**SOAT1 – Sterol O-acyltransferase 1, Homo sapiens (entries 1 to 233 of 700)**

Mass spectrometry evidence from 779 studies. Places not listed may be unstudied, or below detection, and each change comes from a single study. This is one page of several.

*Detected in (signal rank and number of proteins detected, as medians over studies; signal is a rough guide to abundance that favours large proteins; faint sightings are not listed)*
OV231 cells  rank 140 of 7200 (1 study)
RCC4 cells  rank 360 of 6300 (1 study)
OV81.2 cells  rank 410 of 7200 (1 study)
low-grade serous ovarian cancer cells  rank 330 of 3400 (1 study)
monocyte-derived mature dendritic cells  rank 500 of 3900 (1 study)
PEO1 cells  rank 670 of 6300 (1 study)
mature monocyte-derived dendritic cells  rank 560 of 3800 (1 study)
monocyte-derived macrophages  rank 700 of 5000 (8 studies, middle half 610 to 1100)
mature monocyte-derived dendritic cells (Homo sapiens with human herpesvirus 1)  rank 610 of 3800 (1 study)
monocyte-derived mature dendritic cells (Homo sapiens with Human alphaherpesvirus 1)  rank 630 of 3900 (1 study)
451Lu cells  rank 700 of 4000 (1 study)
QH cells  rank 660 of 3500 (1 study)
LM3 cells  rank 820 of 5300 (1 study)
Huh7 cells (Homo sapiens with MERS coronavirus)  rank 1000 of 6900 (1 study)
ACH-3P cells  rank 620 of 2600 (1 study)
mature monocyte-derived dendritic cells (Homo sapiens with human herpesvirus 2)  rank 810 of 3800 (1 study)
decidua  rank 570 of 1900 (1 study)
H1944 cells  rank 690 of 2700 (1 study)
Calu-3 cells  rank 1200 of 7400 (2 studies, 660 to 1700)
monocyte-derived mature dendritic cells (Homo sapiens with Human alphaherpesvirus 2)  rank 850 of 3900 (1 study)
HMy2.C1R cells  rank 1200 of 7700 (1 study)
TIG-3 cells  rank 1200 of 6700 (1 study)
adrenal gland  rank 1200 of 6300 (3 studies, 680 to 1400)
OVCAR-3 cells  rank 1400 of 8700 (2 studies, 300 to 2600)
VCaP cells  rank 1200 of 6300 (2 studies, 1100 to 1400)
Calu-3 cells (Homo sapiens with Severe acute respiratory syndrome coronavirus 2)  rank 1300 of 7400 (4 studies, 440 to 2700)
IMR-90 cells  rank 1400 of 7500 (1 study)
WM239A cells  rank 1300 of 7200 (1 study)
monocyte-derived dendritic cells  rank 750 of 2100 (1 study)
HK-2 cells (Homo sapiens with Severe acute respiratory syndrome coronavirus 2)  rank 1100 of 4300 (1 study)
UPMM2 cells  rank 910 of 3000 (1 study)
LPS141 cells  rank 1500 of 8200 (1 study)
A375R cells  rank 1300 of 5600 (1 study)
1321N1 cells  rank 1800 of 11000 (1 study)
blastocyst  rank 1400 of 5800 (1 study)
bladder cancer cell lines  rank 1300 of 4900 (1 study)
microglia  rank 1600 of 7200 (1 study)
OVCAR-8 cells  rank 1500 of 6300 (2 studies, 1300 to 1600)
SK-MEL-28 cells  rank 1600 of 7000 (2 studies)
SK-N-SH cells (Homo sapiens with Severe acute respiratory syndrome coronavirus 2)  rank 1300 of 4600 (1 study)
Huh7 cells (Homo sapiens with SARS coronavirus)  rank 1500 of 6500 (1 study)
SaOS-2 cells  rank 1600 of 7000 (1 study)
SK-HEP-1 cells  rank 1200 of 3600 (1 study)
exocrine pancreas  rank 1500 of 5800 (2 studies, 500 to 2500)
ERα-CALUX cells  rank 1300 of 4700 (1 study)
amniotic fluid cells  rank 1000 of 2700 (1 study)
glioma stem cells  rank 1700 of 7000 (3 studies, 1000 to 2200)
NCI-H1975 cells  rank 1500 of 5500 (2 studies, 1400 to 1500)
MEL202 R625G-DEG cells  rank 1800 of 7900 (1 study)
proximal tubular epithelial cells  rank 1600 of 6400 (1 study)
Caki-1 cells  rank 960 of 2300 (2 studies, 600 to 1300)
retinal pigment epithelium  rank 1700 of 7100 (1 study)
SW1710 cells  rank 1000 of 2500 (1 study)
BLM cells  rank 1800 of 7700 (1 study)
A431 cells  rank 1800 of 7900 (3 studies, 1600 to 2800)
Huh7 cells  rank 1800 of 7200 (11 studies, middle half 1200 to 2300)
SU.86.86 cells  rank 1900 of 7900 (1 study)
A549-ACE2 cells (Homo sapiens with Severe acute respiratory syndrome-related coronavirus)  rank 1600 of 5700 (1 study)
DU145 cells  rank 1700 of 6200 (2 studies, 1600 to 1700)
JHOC-5 cells  rank 1700 of 6900 (2 studies, 400 to 3100)
SCC-25 cells  rank 1200 of 3300 (1 study)
MDA-MB-231-LM2 cells  rank 1600 of 5600 (1 study)
UM-UC-3 cells  rank 1400 of 4100 (2 studies, 1300 to 1400)
pancreatic cancer cells  rank 1700 of 6300 (3 studies, 1200 to 4300)
pancreatic β-like cell spheroids  rank 1000 of 2400 (1 study)
293T cells (Homo sapiens with Severe acute respiratory syndrome coronavirus 2)  rank 1900 of 7600 (1 study)
iPSC-derived astrocytes  rank 1800 of 6800 (3 studies, 1800 to 3600)
HAP1 cells  rank 1900 of 7100 (10 studies, middle half 1600 to 2100)
NCI-H838 cells  rank 1200 of 3100 (1 study)
adrenal medulla  rank 1100 of 2400 (1 study)
cultured cancer cells  rank 2100 of 8300 (1 study)
H1975 cells  rank 1200 of 3000 (1 study)
SK-MEL-147 cells  rank 2000 of 8000 (1 study)
Huh7 cells (Homo sapiens with Severe acute respiratory syndrome coronavirus 2)  rank 1700 of 5900 (2 studies, 1300 to 2200)
glioblastoma stem cells  rank 1200 of 2900 (2 studies, 860 to 1600)
mesenchymal stem cells  rank 1800 of 6300 (3 studies, 1700 to 2600)
KYSE-270 cells  rank 2100 of 8300 (1 study)
RPE1 cells  rank 1500 of 4600 (3 studies, 1300 to 3400)
BEAS-2B cells  rank 1600 of 5100 (2 studies, 1100 to 2200)
hTERT RPE-1 cells  rank 2000 of 7800 (2 studies, 1900 to 2200)
HFF-1 cells (Homo sapiens with Human betaherpesvirus 5)  rank 1700 of 5100 (1 study)
RT-112 cells  rank 1200 of 2600 (1 study)
HUVEC-CS cells  rank 1800 of 5900 (1 study)
RD cells  rank 2100 of 7700 (2 studies, 2000 to 2100)
hCMEC/D3 cells  rank 1800 of 5500 (2 studies, 1500 to 2000)
SGBS preadipocytes  rank 1200 of 2600 (1 study)
UPMM3 cells  rank 1400 of 3200 (1 study)
CD8+ T cells  rank 1300 of 2900 (1 study)
OMM2.3 cells  rank 1400 of 3300 (1 study)
N/TERT-1 keratinocytes  rank 2000 of 6900 (1 study)
1BR3-hTERT cells  rank 2100 of 7400 (1 study)
monocytes (Homo sapiens with Zika virus)  rank 1300 of 2800 (1 study)
HSMM-C3 cells  rank 1600 of 4100 (1 study)
MDA-MB-231 cells  rank 1600 of 4500 (33 studies, middle half 1400 to 2100)
MelJuSo cells  rank 1700 of 5000 (2 studies, 1500 to 2000)
Caki-2 cells  rank 1400 of 3300 (1 study)
HCT-15 cells  rank 1800 of 5400 (1 study)
H441 cells  rank 2100 of 7600 (3 studies, 1100 to 2400)
hepatic stellate cells  rank 2000 of 6400 (1 study)
metastatic pancreatic ductal adenocarcinoma tumor  rank 2100 of 7000 (1 study)
H4 cells  rank 1800 of 5100 (1 study)
A673 cells  rank 1900 of 5900 (2 studies, 1300 to 2500)
KGN cells  rank 1600 of 4100 (3 studies, 1200 to 2400)
Hs 578T cells  rank 1900 of 5800 (1 study)
U-87 MG cells  rank 2200 of 7900 (2 studies, 1500 to 3000)
granulosa cells  rank 1500 of 3400 (3 studies, 1300 to 1700)
prostate cancer cells  rank 2300 of 8400 (2 studies, 1700 to 2900)
urothelial tumor cells  rank 1500 of 3700 (1 study)
HPAC cells  rank 1700 of 4300 (2 studies, 1400 to 1900)
triple-negative breast cancer cells  rank 1200 of 2300 (1 study)
HMEC-1 cells  rank 1500 of 3300 (1 study)
fibroblasts (Homo sapiens with human cytomegalovirus)  rank 2100 of 6600 (1 study)
RH36 cells  rank 1700 of 4300 (1 study)
ACHN cells  rank 1500 of 3400 (1 study)
293T cells  rank 1900 of 5400 (2 studies)
Capan-2 cells  rank 1300 of 2400 (1 study)
SUIT-2 cells  rank 1300 of 2500 (1 study)
HEK293T cells (Homo sapiens with Severe acute respiratory syndrome coronavirus 2)  rank 1900 of 5200 (1 study)
SW1990 cells  rank 2200 of 7000 (1 study)
T2 cells  rank 1800 of 4700 (1 study)
Panc-1 cells  rank 2100 of 6600 (5 studies, 1000 to 2900)
92-1 cells  rank 1400 of 2900 (1 study)
monocytes  rank 1400 of 2800 (1 study)
iPSC-derived macrophages  rank 1600 of 3700 (3 studies, 1400 to 1700)
PSN1 cells  rank 2500 of 8900 (1 study)
valve interstitial cells  rank 2300 of 7600 (1 study)
lung microvascular endothelial cells  rank 1800 of 4600 (1 study)
glioblastoma cells  rank 2000 of 5400 (4 studies, 1300 to 2700)
1411H cells  rank 1200 of 2100 (1 study)
kidney tubular epithelial cells  rank 2600 of 9200 (1 study)
SF188 cells  rank 1400 of 2800 (1 study)
macrophages  rank 1600 of 3600 (2 studies, 1600 to 1700)
T cells  rank 1800 of 4400 (3 studies, 1600 to 2000)
HT-1080 cells  rank 1900 of 5000 (5 studies, 1000 to 2700)
prostate tumor orthograft (Homo sapiens with Mus musculus)  rank 1500 of 3100 (1 study)
limbal epithelial stem cells  rank 1700 of 4100 (1 study)
T24 cells  rank 2100 of 5700 (3 studies, 1600 to 2800)
OCI-AML2 cells  rank 2000 of 5200 (2 studies, 860 to 3100)
iPSC-derived microglia  rank 1900 of 4800 (4 studies, 1000 to 4200)
dermal fibroblasts  rank 2100 of 5700 (7 studies, 980 to 3600)
SeAx cells  rank 1600 of 3500 (1 study)
H460 cells  rank 1500 of 3000 (1 study)
LX-2 cells  rank 2400 of 7300 (2 studies, 1600 to 3200)
astrocytes  rank 1900 of 4800 (2 studies, 1900 to 2000)
SEM cells  rank 2500 of 8100 (1 study)
cultured breast cell line  rank 2300 of 6900 (1 study)
WM-266-4 cells  rank 1400 of 2500 (1 study)
RKO cells  rank 2400 of 7000 (5 studies, 2000 to 3800)
CD4+ T cells  rank 2500 of 7700 (2 studies, 720 to 4300)
esophagus  rank 1200 of 1900 (1 study)
Panc 10.05 cells  rank 2100 of 5500 (1 study)
HMC3 cells  rank 2600 of 8100 (2 studies, 1100 to 4000)
A375 cells  rank 2200 of 5900 (12 studies, middle half 1700 to 2900)
A-498 cells  rank 2100 of 5300 (2 studies, 1300 to 2900)
AC16 cells (Homo sapiens with Severe acute respiratory syndrome coronavirus 2)  rank 1900 of 4400 (1 study)
Jurkat cells  rank 2200 of 5900 (14 studies, middle half 1700 to 2500)
CD8+ CAR-T cells  rank 2300 of 6400 (1 study)
SK-MEL-239 cells  rank 2000 of 4700 (1 study)
H1299 cells  rank 2500 of 7500 (2 studies, 1400 to 3700)
RPMI-8226 cells  rank 2300 of 6200 (2 studies, 2200 to 2400)
podocytes  rank 1500 of 2400 (1 study)
gastric cancer cell lines  rank 2600 of 7500 (1 study)
cancer-associated fibroblasts  rank 2400 of 6700 (2 studies, 1800 to 3100)
AML cells  rank 2400 of 6300 (2 studies, 1700 to 3000)
T-ALL cells  rank 2100 of 4800 (2 studies, 1400 to 2700)
EGI-1 cells  rank 2300 of 5800 (1 study)
U2OS cells  rank 2200 of 5200 (18 studies, middle half 1600 to 3000)
MM6 cells  rank 2300 of 5900 (1 study)
trophectoderm-like cells  rank 2800 of 8600 (1 study)
SU-DIPGXIII cells  rank 1600 of 2600 (1 study)
HepG2 cells  rank 2600 of 7200 (15 studies, middle half 2400 to 3500)
MIA PaCa-2 cells  rank 2400 of 6100 (9 studies, middle half 2100 to 2700)
HFE145 cells  rank 1500 of 2400 (1 study)
BeWo b30 cells  rank 2000 of 4000 (1 study)
SK-MEL-2 cells  rank 2500 of 6600 (1 study)
H4 neuroglioma cells  rank 1800 of 3500 (1 study)
RPTEC/TERT1 cells  rank 1800 of 3300 (2 studies, 1700 to 1900)
bile duct  rank 2100 of 4600 (1 study)
GAMG cells  rank 2600 of 7000 (2 studies, 2200 to 2900)
PL45 cells  rank 1600 of 2500 (1 study)
HLE-B3 cells  rank 2100 of 4600 (1 study)
AC16 cells  rank 2500 of 6500 (2 studies, 1800 to 3200)
CFPAC-1 cells  rank 1500 of 2300 (1 study)
bone marrow stromal stem cells  rank 1900 of 3700 (1 study)
CuFi-5 cells  rank 1900 of 3700 (1 study)
Caco-2 cells  rank 2100 of 4500 (3 studies, 1500 to 2900)
NCI-H929 cells  rank 2900 of 8500 (1 study)
BxPC-3 cells  rank 1800 of 3400 (2 studies, 1700 to 1900)
SUM159PT cells  rank 2400 of 5600 (4 studies, 2100 to 2600)
MRC-5 cells  rank 2200 of 4700 (2 studies, 1100 to 3300)
NUGC-4 cells  rank 1500 of 2300 (1 study)
OE33 cells  rank 1900 of 3700 (1 study)
BT-20 cells  rank 2900 of 8100 (1 study)
H1688 cells  rank 1500 of 2200 (1 study)
SKOV3-IP1 cells  rank 2600 of 6300 (1 study)
astrocytes (Homo sapiens with Severe acute respiratory syndrome coronavirus 2)  rank 2400 of 5600 (1 study)
pancreatic stellate cells  rank 2100 of 4200 (1 study)
SK-N-SH cells  rank 1900 of 3300 (1 study)
astrocytes (Homo sapiens with Human immunodeficiency virus 1 with Severe acute respiratory syndrome coronavirus 2)  rank 2400 of 5600 (1 study)
UMRC-2 cells  rank 1600 of 2400 (1 study)
iPSC-derived endothelial cells  rank 2700 of 6700 (1 study)
Mono-Mac-6 cells  rank 2500 of 6000 (1 study)
liver sinusoidal endothelial cells  rank 2700 of 6800 (1 study)
WI-38 cells  rank 1600 of 2500 (1 study)
osteosarcoma cells  rank 2800 of 7100 (1 study)
adipose-derived stem cells  rank 1800 of 3100 (1 study)
DAOY cells  rank 2500 of 5900 (2 studies, 1800 to 3300)
HFF-1 cells  rank 2300 of 4700 (4 studies, 1700 to 3100)
JJN-3 cells  rank 3000 of 8400 (1 study)
pluripotent stem cells  rank 2500 of 5600 (1 study)
Hs 766T cells  rank 1700 of 2700 (1 study)
KG-1 cells  rank 2600 of 6000 (1 study)
ARPE-19 cells  rank 2700 of 6600 (2 studies, 2600 to 2700)
22Rv1 cells  rank 2600 of 6000 (4 studies, 740 to 4000)
head and neck squamous cell carcinoma tumor  rank 3200 of 9200 (1 study)
HFFF-TERT fibroblasts (Homo sapiens with Human betaherpesvirus 5)  rank 2800 of 7000 (2 studies, 2200 to 3400)
143B cells  rank 2200 of 4500 (1 study)
T-REx-293 cells  rank 2800 of 7100 (2 studies, 2000 to 3600)
HEK293 Flp-In cells  rank 3100 of 8400 (1 study)
LN-229 cells  rank 1800 of 2900 (1 study)
HPDE cells  rank 1700 of 2500 (1 study)
kidney endothelial cells  rank 3100 of 8500 (1 study)
LM2 cells  rank 2900 of 7400 (1 study)
N/TERT keratinocytes  rank 2300 of 4700 (1 study)
NB1 cells  rank 3100 of 8300 (2 studies, 2400 to 3700)
adipocytes  rank 1900 of 3000 (1 study)
MV4-11 cells  rank 2800 of 6600 (2 studies, 1400 to 4100)
circulating osteoprogenitor cells  rank 1800 of 2900 (1 study)
keratinocytes  rank 2200 of 4100 (4 studies, 1300 to 3300)
iPSC-derived cardioids  rank 2300 of 4600 (1 study)
SK-N-SH cells (Homo sapiens with West Nile virus)  rank 1900 of 3200 (1 study)
Ishikawa cells  rank 2800 of 6800 (1 study)
bronchial epithelial cells (Homo sapiens with Severe acute respiratory syndrome coronavirus 2)  rank 2500 of 5400 (1 study)